CELE_ZC434.9, ShKT domain-containing protein in Caenorhabditis elegans

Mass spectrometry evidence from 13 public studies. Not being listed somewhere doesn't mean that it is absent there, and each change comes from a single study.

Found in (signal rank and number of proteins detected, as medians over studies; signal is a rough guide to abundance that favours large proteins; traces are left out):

whole animal: no. 2100 of 5000 (3 studies, 1900 to 3300)
young adult: no. 2200 of 5200 (2 studies, 1800 to 2700)
whole body: no. 2200 of 5100 (4 studies, 1800 to 2800)
whole organism: no. 2600 of 4300 (4 studies, 2100 to 3200)